**Homo sapiens MAP3K9 – Mitogen-activated protein kinase kinase kinase 9**

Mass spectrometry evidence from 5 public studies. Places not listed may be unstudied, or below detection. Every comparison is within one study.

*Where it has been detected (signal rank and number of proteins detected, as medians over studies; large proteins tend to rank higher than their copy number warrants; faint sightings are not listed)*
  intestinal organoid monolayers (Homo sapiens with microbial community)	no. 2500 of 6300 (1 study)
  A549 cells (Homo sapiens with Influenza A virus)	no. 3100 of 4600 (1 study)

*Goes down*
  day 2 vs day 0 of neuronal differentiation — H9 human embryonic stem cells differentiating into induced neurons by NGN2 induction — 1.4-fold (n=2)
  day 4 vs day 0 of neuronal differentiation — H9 human embryonic stem cells differentiating into induced neurons by NGN2 induction — 1.3-fold (n=2)

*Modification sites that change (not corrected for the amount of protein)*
  S533 phosphorylation (P80192): 10% serum (10 min) vs untreated — human HaCaT cells — 1.8-fold lower (n=4)
  S547 phosphorylation (P80192): MRTX1257 (24 h) vs DMSO — human NCI-H358 lung cancer cells — 1.4-fold lower (n=4)
  S548 phosphorylation (P80192): 10% serum (10 min) vs untreated — human HaCaT cells — 6.4-fold higher (n=4)
  S693 phosphorylation (P80192): 10% serum (10 min) vs untreated — human MIA PaCa-2 cells — 6.1-fold lower (n=4)